Hsp90-like protein (PADG_07715), Paracoccidioides brasiliensis

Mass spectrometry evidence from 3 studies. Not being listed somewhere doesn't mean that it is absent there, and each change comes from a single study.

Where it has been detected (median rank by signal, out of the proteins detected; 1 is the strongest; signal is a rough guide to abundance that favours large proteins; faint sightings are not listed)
yeast cells — no. 7 of 1200 (1 study)
cultured cells — no. 24 of 1000 (2 studies, 10 to 39)

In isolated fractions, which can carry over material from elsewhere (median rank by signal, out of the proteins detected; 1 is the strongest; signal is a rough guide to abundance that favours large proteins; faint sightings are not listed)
cultured cells, extracellular vesicles — no. 3 of 660 (1 study)